**ANXA4 Annexin, Felis catus**

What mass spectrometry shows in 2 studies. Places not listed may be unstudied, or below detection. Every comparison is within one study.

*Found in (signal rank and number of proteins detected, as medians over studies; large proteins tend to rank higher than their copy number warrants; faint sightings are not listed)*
oocytes [#480 of 3200 (1 study)]
connective tissue [#450 of 1800 (1 study)]
skeletal muscle [#1300 of 2100 (1 study)]